Proteome of unstimulated human skin-derived mast cells (rows 1–214 of 4078)

Mast cells were isolated from human skin and expanded in culture. These control cells were treated only with PBS, lysed and digested, and the total proteome was fractionated and quantified by label-free mass spectrometry. Skin mast cells store large amounts of proteases in secretory granules, which they release on activation.

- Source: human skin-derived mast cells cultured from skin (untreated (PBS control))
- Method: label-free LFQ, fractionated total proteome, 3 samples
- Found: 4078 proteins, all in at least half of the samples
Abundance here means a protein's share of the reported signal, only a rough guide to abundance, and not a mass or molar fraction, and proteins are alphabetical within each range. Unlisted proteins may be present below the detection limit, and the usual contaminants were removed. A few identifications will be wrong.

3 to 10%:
{"gene name": "ACTG1", "protein id": "P63261", "protein": "Actin, cytoplasmic 2"}

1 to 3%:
{"gene": "AHNAK", "protein id": "Q09666", "name": "Neuroblast differentiation-associated protein AHNAK"}
{"gene": "ANXA1", "protein id": "P04083", "name": "Annexin A1"}
{"gene": "CAPG", "protein id": "P40121", "name": "Macrophage-capping protein"}
{"gene": "CTSG", "protein id": "P08311", "name": "Cathepsin G"}
{"gene": "H1-2", "protein id": "P16403", "name": "Histone H1.2"}
{"gene": "H2BC4/H2BC12/H2BC21/…", "protein id": "P62807", "name": "Histone H2B type 1-C/E/F/G/I"}
{"gene": "H3C15", "protein id": "Q71DI3", "name": "Histone H3.2"}
{"gene": "HSP90AA1", "protein id": "P07900", "name": "Heat shock protein HSP 90-alpha"}
{"gene": "LMNA", "protein id": "P02545", "name": "Prelamin-A/C"}
{"gene": "PRDX1", "protein id": "Q06830", "name": "Peroxiredoxin-1"}
{"gene": "VIM", "protein id": "P08670", "name": "Vimentin"}

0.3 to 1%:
{"gene name": "ACTN4", "accession": "O43707", "description": "Alpha-actinin-4"}
{"gene name": "ALDH1A1", "accession": "P00352", "description": "Aldehyde dehydrogenase 1A1"}
{"gene name": "ANXA6", "accession": "P08133", "description": "Annexin A6"}
{"gene name": "ARHGDIB", "accession": "P52566", "description": "Rho GDP-dissociation inhibitor 2"}
{"gene name": "ATP5F1A", "accession": "P25705", "description": "ATP synthase F(1) complex subunit alpha, mitochondrial"}
{"gene name": "ATP5F1B", "accession": "P06576", "description": "ATP synthase F(1) complex subunit beta, mitochondrial"}
{"gene name": "CAP1", "accession": "Q01518", "description": "Adenylyl cyclase-associated protein 1"}
{"gene name": "CMA1", "accession": "P23946", "description": "Chymase"}
{"gene name": "COTL1", "accession": "Q14019", "description": "Coactosin-like protein"}
{"gene name": "CPA3", "accession": "P15088", "description": "Mast cell carboxypeptidase A"}
{"gene name": "CSE1L", "accession": "P55060", "description": "Exportin-2"}
{"gene name": "CTSD", "accession": "P07339", "description": "Cathepsin D"}
{"gene name": "EEF1A1/EEF1A1P5", "accession": "P68104", "description": "Elongation factor 1-alpha 1"}
{"gene name": "ENO1", "accession": "P06733", "description": "Alpha-enolase"}
{"gene name": "FLNA", "accession": "P21333", "description": "Filamin-A"}
{"gene name": "G6PD", "accession": "P11413", "description": "Glucose-6-phosphate 1-dehydrogenase"}
{"gene name": "GAPDH", "accession": "P04406", "description": "Glyceraldehyde-3-phosphate dehydrogenase"}
{"gene name": "GM2A", "accession": "P17900", "description": "Ganglioside GM2 activator"}
{"gene name": "H1-5", "accession": "P16401", "description": "Histone H1.5"}
{"gene name": "H2AC6/H2AC14/H2AC12/…", "accession": "Q93077", "description": "Histone H2A type 1-C"}
{"gene name": "H4C1", "accession": "P62805", "description": "Histone H4"}
{"gene name": "HNRNPK", "accession": "P61978", "description": "Heterogeneous nuclear ribonucleoprotein K"}
{"gene name": "HSP90B1", "accession": "P14625", "description": "Endoplasmin"}
{"gene name": "HSPA5", "accession": "P11021", "description": "Endoplasmic reticulum chaperone BiP"}
{"gene name": "HSPA8", "accession": "P11142", "description": "Heat shock cognate 71 kDa protein"}
{"gene name": "IQGAP1", "accession": "P46940", "description": "Ras GTPase-activating-like protein IQGAP1"}
{"gene name": "LDHA", "accession": "P00338", "description": "L-lactate dehydrogenase A chain"}
{"gene name": "MAOA", "accession": "P21397", "description": "Amine oxidase [flavin-containing] A"}
{"gene name": "MAOB", "accession": "P27338", "description": "Amine oxidase [flavin-containing] B"}
{"gene name": "MSN", "accession": "P26038", "description": "Moesin"}
{"gene name": "MYH9", "accession": "P35579", "description": "Myosin-9"}
{"gene name": "P4HB", "accession": "P07237", "description": "Protein disulfide-isomerase"}
{"gene name": "PDIA3", "accession": "P30101", "description": "Protein disulfide-isomerase A3"}
{"gene name": "PGD", "accession": "P52209", "description": "6-phosphogluconate dehydrogenase, decarboxylating"}
{"gene name": "PGK1", "accession": "P00558", "description": "Phosphoglycerate kinase 1"}
{"gene name": "PKM", "accession": "P14618", "description": "Pyruvate kinase PKM"}
{"gene name": "PPIA", "accession": "P62937", "description": "Peptidyl-prolyl cis-trans isomerase A"}
{"gene name": "PSAP", "accession": "P07602", "description": "Prosaposin"}
{"gene name": "S100A4", "accession": "P26447", "description": "Protein S100-A4"}
{"gene name": "S100A6", "accession": "P06703", "description": "Protein S100-A6"}
{"gene name": "TALDO1", "accession": "P37837", "description": "Transaldolase"}
{"gene name": "TLN1", "accession": "Q9Y490", "description": "Talin-1"}
{"gene name": "TPI1", "accession": "P60174", "description": "Triosephosphate isomerase"}
{"gene name": "TPM3", "accession": "P06753", "description": "Tropomyosin alpha-3 chain"}
{"gene name": "TPSAB1/TPSB2", "accession": "Q15661", "description": "Tryptase alpha/beta-1"}
{"gene name": "TUBA1B", "accession": "P68363", "description": "Tubulin alpha-1B chain"}
{"gene name": "YWHAZ", "accession": "P63104", "description": "14-3-3 protein zeta/delta"}

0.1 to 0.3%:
{"gene name": "ACLY", "accession": "P53396", "name": "ATP-citrate synthase"}
{"gene name": "ACSL4", "accession": "O60488", "name": "Long-chain-fatty-acid--CoA ligase 4"}
{"gene name": "ACTA1", "accession": "P68133", "name": "Actin, alpha skeletal muscle"}
{"gene name": "ACTR2", "accession": "P61160", "name": "Actin-related protein 2"}
{"gene name": "ALDOA", "accession": "P04075", "name": "Fructose-bisphosphate aldolase A"}
{"gene name": "ANPEP", "accession": "P15144", "name": "Aminopeptidase N"}
{"gene name": "ANXA11", "accession": "P50995", "name": "Annexin A11"}
{"gene name": "ANXA2/ANXA2P2", "accession": "P07355", "name": "Annexin A2"}
{"gene name": "ANXA4", "accession": "P09525", "name": "Annexin A4"}
{"gene name": "ANXA5", "accession": "P08758", "name": "Annexin A5"}
{"gene name": "ARL8B", "accession": "Q9NVJ2", "name": "ADP-ribosylation factor-like protein 8B"}
{"gene name": "ASAH1", "accession": "Q13510", "name": "Acid ceramidase"}
{"gene name": "ATP5ME", "accession": "P56385", "name": "ATP synthase F(0) complex subunit e, mitochondrial"}
{"gene name": "ATP5PD", "accession": "O75947", "name": "ATP synthase peripheral stalk subunit d, mitochondrial"}
{"gene name": "BASP1", "accession": "P80723", "name": "Brain acid soluble protein 1"}
{"gene name": "CALB2", "accession": "P22676", "name": "Calretinin"}
{"gene name": "CALR", "accession": "P27797", "name": "Calreticulin"}
{"gene name": "CANX", "accession": "P27824", "name": "Calnexin"}
{"gene name": "CAPZA1", "accession": "P52907", "name": "F-actin-capping protein subunit alpha-1"}
{"gene name": "CAPZB", "accession": "P47756", "name": "F-actin-capping protein subunit beta"}
{"gene name": "CASP6", "accession": "P55212", "name": "Caspase-6"}
{"gene name": "CCT8", "accession": "P50990", "name": "T-complex protein 1 subunit theta"}
{"gene name": "CFL1", "accession": "P23528", "name": "Cofilin-1"}
{"gene name": "CLTC", "accession": "Q00610", "name": "Clathrin heavy chain 1"}
{"gene name": "DDX17", "accession": "Q92841", "name": "Probable ATP-dependent RNA helicase DDX17"}
{"gene name": "DSP", "accession": "P15924", "name": "Desmoplakin"}
{"gene name": "DYNC1H1", "accession": "Q14204", "name": "Cytoplasmic dynein 1 heavy chain 1"}
{"gene name": "EEF2", "accession": "P13639", "name": "Elongation factor 2"}
{"gene name": "EFHD2", "accession": "Q96C19", "name": "EF-hand domain-containing protein D2"}
{"gene name": "ENO2", "accession": "P09104", "name": "Gamma-enolase"}
{"gene name": "ESYT1", "accession": "Q9BSJ8", "name": "Extended synaptotagmin-1"}
{"gene name": "FLNB", "accession": "O75369", "name": "Filamin-B"}
{"gene name": "GLUD1/GLUD2", "accession": "P00367", "name": "Glutamate dehydrogenase 1, mitochondrial"}
{"gene name": "GLUL", "accession": "P15104", "name": "Glutamine synthetase"}
{"gene name": "GNS", "accession": "P15586", "name": "N-acetylglucosamine-6-sulfatase"}
{"gene name": "GPI", "accession": "P06744", "name": "Glucose-6-phosphate isomerase"}
{"gene name": "GSN", "accession": "P06396", "name": "Gelsolin"}
{"gene name": "H3-7", "accession": "Q5TEC6", "name": "Histone H3-7"}
{"gene name": "HADHA", "accession": "P40939", "name": "Trifunctional enzyme subunit alpha, mitochondrial"}
{"gene name": "HEXB", "accession": "P07686", "name": "Beta-hexosaminidase subunit beta"}
{"gene name": "HMGB1/HMGB1P1", "accession": "P09429", "name": "High mobility group protein B1"}
{"gene name": "HNRNPA2B1", "accession": "P22626", "name": "Heterogeneous nuclear ribonucleoproteins A2/B1"}
{"gene name": "HNRNPC", "accession": "P07910", "name": "Heterogeneous nuclear ribonucleoproteins C1/C2"}
{"gene name": "HNRNPU", "accession": "Q00839", "name": "Heterogeneous nuclear ribonucleoprotein U"}
{"gene name": "HPGD", "accession": "P15428", "name": "15-hydroxyprostaglandin dehydrogenase [NAD(+)]"}
{"gene name": "HSP90AB1", "accession": "P08238", "name": "Heat shock protein HSP 90-beta"}
{"gene name": "HSPA1B/HSPA1A", "accession": "P0DMV9", "name": "Heat shock 70 kDa protein 1B"}
{"gene name": "HSPA9", "accession": "P38646", "name": "Stress-70 protein, mitochondrial"}
{"gene name": "HSPD1", "accession": "P10809", "name": "60 kDa heat shock protein, mitochondrial"}
{"gene name": "HSPE1", "accession": "P61604", "name": "10 kDa heat shock protein, mitochondrial"}
{"gene name": "IDH1", "accession": "O75874", "name": "Isocitrate dehydrogenase [NADP] cytoplasmic"}
{"gene name": "IDH2", "accession": "P48735", "name": "Isocitrate dehydrogenase [NADP], mitochondrial"}
{"gene name": "IMMT", "accession": "Q16891", "name": "MICOS complex subunit MIC60"}
{"gene name": "IQGAP2", "accession": "Q13576", "name": "Ras GTPase-activating-like protein IQGAP2"}
{"gene name": "LCP1", "accession": "P13796", "name": "Plastin-2"}
{"gene name": "LDHB", "accession": "P07195", "name": "L-lactate dehydrogenase B chain"}
{"gene name": "LGALS1", "accession": "P09382", "name": "Galectin-1"}
{"gene name": "LGALS3", "accession": "P17931", "name": "Galectin-3"}
{"gene name": "LMNB1", "accession": "P20700", "name": "Lamin-B1"}
{"gene name": "MDH1", "accession": "P40925", "name": "Malate dehydrogenase, cytoplasmic"}
{"gene name": "MTHFD1", "accession": "P11586", "name": "C-1-tetrahydrofolate synthase, cytoplasmic"}
{"gene name": "MYL6", "accession": "P60660", "name": "Myosin light polypeptide 6"}
{"gene name": "NCL", "accession": "P19338", "name": "Nucleolin"}
{"gene name": "NIBAN2", "accession": "Q96TA1", "name": "Protein Niban 2"}
{"gene name": "NNT", "accession": "Q13423", "name": "NAD(P) transhydrogenase, mitochondrial"}
{"gene name": "NPC2", "accession": "P61916", "name": "NPC intracellular cholesterol transporter 2"}
{"gene name": "PA2G4", "accession": "Q9UQ80", "name": "Proliferation-associated protein 2G4"}
{"gene name": "PARP1", "accession": "P09874", "name": "Poly [ADP-ribose] polymerase 1"}
{"gene name": "PDIA4", "accession": "P13667", "name": "Protein disulfide-isomerase A4"}
{"gene name": "PDIA6", "accession": "Q15084", "name": "Protein disulfide-isomerase A6"}
{"gene name": "PFN1", "accession": "P07737", "name": "Profilin-1"}
{"gene name": "PPIB", "accession": "P23284", "name": "Peptidyl-prolyl cis-trans isomerase B"}
{"gene name": "PPP1R12A", "accession": "O14974", "name": "Protein phosphatase 1 regulatory subunit 12A"}
{"gene name": "PRDX6", "accession": "P30041", "name": "Peroxiredoxin-6"}
{"gene name": "PSME1", "accession": "Q06323", "name": "Proteasome activator complex subunit 1"}
{"gene name": "PTGES3", "accession": "Q15185", "name": "Prostaglandin E synthase 3"}
{"gene name": "PTPN6", "accession": "P29350", "name": "Tyrosine-protein phosphatase non-receptor type 6"}
{"gene name": "RAB27B", "accession": "O00194", "name": "Ras-related protein Rab-27B"}
{"gene name": "RAB32", "accession": "Q13637", "name": "Ras-related protein Rab-32"}
{"gene name": "RAC2", "accession": "P15153", "name": "Ras-related C3 botulinum toxin substrate 2"}
{"gene name": "RACK1", "accession": "P63244", "name": "Small ribosomal subunit protein RACK1"}
{"gene name": "RAD23B", "accession": "P54727", "name": "UV excision repair protein RAD23 homolog B"}
{"gene name": "RNH1", "accession": "P13489", "name": "Ribonuclease inhibitor"}
{"gene name": "RPS11", "accession": "P62280", "name": "Small ribosomal subunit protein uS17"}
{"gene name": "RPS27A", "accession": "P62979", "name": "Ubiquitin-ribosomal protein eS31 fusion protein"}
{"gene name": "RPS8", "accession": "P62241", "name": "Small ribosomal subunit protein eS8"}
{"gene name": "RRBP1", "accession": "Q9P2E9", "name": "Ribosome-binding protein 1"}
{"gene name": "S100A11", "accession": "P31949", "name": "Protein S100-A11"}
{"gene name": "SEPTIN2", "accession": "Q15019", "name": "Septin-2"}
{"gene name": "SERPINB1", "accession": "P30740", "name": "Leukocyte elastase inhibitor"}
{"gene name": "SFPQ", "accession": "P23246", "name": "Splicing factor, proline- and glutamine-rich"}
{"gene name": "SLC25A5", "accession": "P05141", "name": "ADP/ATP translocase 2"}
{"gene name": "SLC25A6", "accession": "P12236", "name": "ADP/ATP translocase 3"}
{"gene name": "SPTAN1", "accession": "Q13813", "name": "Spectrin alpha chain, non-erythrocytic 1"}
{"gene name": "STIP1", "accession": "P31948", "name": "Stress-induced-phosphoprotein 1"}
{"gene name": "STMN1", "accession": "P16949", "name": "Stathmin"}
{"gene name": "TAGLN2", "accession": "P37802", "name": "Transgelin-2"}
{"gene name": "TKT", "accession": "P29401", "name": "Transketolase"}
{"gene name": "TPM4", "accession": "P67936", "name": "Tropomyosin alpha-4 chain"}
{"gene name": "TUBB3", "accession": "Q13509", "name": "Tubulin beta-3 chain"}
{"gene name": "TUBB4B", "accession": "P68371", "name": "Tubulin beta-4B chain"}
{"gene name": "TXN", "accession": "P10599", "name": "Thioredoxin"}
{"gene name": "VAT1", "accession": "Q99536", "name": "Synaptic vesicle membrane protein VAT-1 homolog"}
{"gene name": "VCL", "accession": "P18206", "name": "Vinculin"}
{"gene name": "VCP", "accession": "P55072", "name": "Transitional endoplasmic reticulum ATPase"}
{"gene name": "VDAC1", "accession": "P21796", "name": "Non-selective voltage-gated ion channel VDAC1"}
{"gene name": "VWA5A", "accession": "O00534", "name": "von Willebrand factor A domain-containing protein 5A"}
{"gene name": "WDR1", "accession": "O75083", "name": "WD repeat-containing protein 1"}
{"gene name": "YWHAE", "accession": "P62258", "name": "14-3-3 protein epsilon"}
{"gene name": "YWHAG", "accession": "P61981", "name": "14-3-3 protein gamma"}

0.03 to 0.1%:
{"gene": "ARPC2", "accession": "O15144", "name": "Actin-related protein 2/3 complex subunit 2"}
{"gene": "ATP6V1E1", "accession": "P36543", "name": "V-type proton ATPase subunit E 1"}
{"gene": "CALM2", "accession": "E7EMB3", "name": "Calmodulin"}
{"gene": "CCT2", "accession": "P78371", "name": "T-complex protein 1 subunit beta"}
{"gene": "CCT5", "accession": "P48643", "name": "T-complex protein 1 subunit epsilon"}
{"gene": "CD9", "accession": "P21926", "name": "CD9 antigen"}
{"gene": "CLIC1", "accession": "O00299", "name": "Chloride intracellular channel protein 1"}
{"gene": "CLPB", "accession": "Q9H078", "name": "Mitochondrial disaggregase"}
{"gene": "COPA", "accession": "P53621", "name": "Coatomer subunit alpha"}
{"gene": "GANAB", "accession": "Q14697", "name": "Neutral alpha-glucosidase AB"}
{"gene": "GDI2", "accession": "P50395", "name": "Rab GDP dissociation inhibitor beta"}
{"gene": "GNAI2", "accession": "P04899", "name": "Guanine nucleotide-binding protein G(i) subunit alpha-2"}
{"gene": "GRB2", "accession": "P62993", "name": "Growth factor receptor-bound protein 2"}
{"gene": "GSR", "accession": "P00390", "name": "Glutathione reductase, mitochondrial"}
{"gene": "HADHB", "accession": "P55084", "name": "Trifunctional enzyme subunit beta, mitochondrial"}
{"gene": "HK1", "accession": "P19367", "name": "Hexokinase-1"}
{"gene": "HNRNPM", "accession": "P52272", "name": "Heterogeneous nuclear ribonucleoprotein M"}
{"gene": "HNRNPUL2", "accession": "Q1KMD3", "name": "Heterogeneous nuclear ribonucleoprotein U-like protein 2"}
{"gene": "HPGDS", "accession": "O60760", "name": "Hematopoietic prostaglandin D synthase"}
{"gene": "KIT", "accession": "P10721", "name": "Mast/stem cell growth factor receptor Kit"}
{"gene": "MAPRE1", "accession": "Q15691", "name": "Microtubule-associated protein RP/EB family member 1"}
{"gene": "MDH2", "accession": "P40926", "name": "Malate dehydrogenase, mitochondrial"}
{"gene": "NONO", "accession": "Q15233", "name": "Non-POU domain-containing octamer-binding protein"}
{"gene": "NUMA1", "accession": "Q14980", "name": "Nuclear mitotic apparatus protein 1"}
{"gene": "PARK7", "accession": "Q99497", "name": "Parkinson disease protein 7"}
{"gene": "PGAM1", "accession": "P18669", "name": "Phosphoglycerate mutase 1"}
{"gene": "PHB1", "accession": "P35232", "name": "Prohibitin 1"}
{"gene": "PRDX3", "accession": "P30048", "name": "Thioredoxin-dependent peroxide reductase, mitochondrial"}
{"gene": "PRKAR1A", "accession": "P10644", "name": "cAMP-dependent protein kinase type I-alpha regulatory subunit"}
{"gene": "PRKCSH", "accession": "P14314", "name": "Glucosidase 2 subunit beta"}
{"gene": "PSMA5", "accession": "P28066", "name": "Proteasome subunit alpha type-5"}
{"gene": "RHOG", "accession": "P84095", "name": "Rho-related GTP-binding protein RhoG"}
{"gene": "RPS19", "accession": "P39019", "name": "Small ribosomal subunit protein eS19"}
{"gene": "SEPTIN11", "accession": "Q9NVA2", "name": "Septin-11"}
{"gene": "SEPTIN9", "accession": "Q9UHD8", "name": "Septin-9"}
{"gene": "SH3BGRL3", "accession": "Q9H299", "name": "SH3 domain-binding glutamic acid-rich-like protein 3"}
{"gene": "SPTBN1", "accession": "Q01082", "name": "Spectrin beta chain, non-erythrocytic 1"}
{"gene": "SQSTM1", "accession": "Q13501", "name": "Sequestosome-1"}
{"gene": "SSBP1", "accession": "Q04837", "name": "Single-stranded DNA-binding protein, mitochondrial"}
{"gene": "STXBP2", "accession": "Q15833", "name": "Syntaxin-binding protein 2"}
{"gene": "TBCA", "accession": "O75347", "name": "Tubulin-specific chaperone A"}
{"gene": "TUFM", "accession": "P49411", "name": "Elongation factor Tu, mitochondrial"}
{"gene": "UBE2N/UBE2NL", "accession": "P61088", "name": "Ubiquitin-conjugating enzyme E2 N"}
{"gene": "UNC13D", "accession": "Q70J99", "name": "Protein unc-13 homolog D"}
{"gene": "XRCC5", "accession": "P13010", "name": "X-ray repair cross-complementing protein 5"}

Besides cytoskeletal proteins, histones and glycolytic enzymes, the granule proteases cathepsin G, carboxypeptidase A3, tryptase and chymase are among the most abundant proteins, as expected for connective-tissue-type mast cells. Both monoamine oxidases (MAOA and MAOB) also rank high. Values are each protein's share of the total measured protein signal, not absolute amounts.